== Gallus gallus RHOT2 – Mitochondrial Rho GTPase 2 ==

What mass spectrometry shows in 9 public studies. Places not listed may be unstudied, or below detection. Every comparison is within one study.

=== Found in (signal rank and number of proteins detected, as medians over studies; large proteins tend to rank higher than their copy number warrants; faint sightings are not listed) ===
DF-1 cells; no. 1300 of 2800 (1 study)
DF-1 cells (Gallus gallus with Infectious bursal disease virus); no. 1500 of 2900 (1 study)
midbrain; no. 2300 of 5800 (1 study)
chondrogenic micromass culture; no. 2500 of 5900 (1 study)
embryonic fibroblasts; no. 1600 of 2300 (1 study)
DT40 cells; no. 2400 of 5100 (2 studies, 1700 to 3100)
liver; no. 2700 of 5300 (1 study)
brain; no. 3600 of 6300 (1 study)

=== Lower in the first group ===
day 15 vs day 1 of chondrogenic culture, in chondrogenic micromass cultures from chicken embryonic limb bud chondroprogenitor cells: 1.5x (n=3)

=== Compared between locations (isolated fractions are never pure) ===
migrasomes (collagen) vs cell body, in Gallus gallus embryo cells: 1.4x higher (n=3)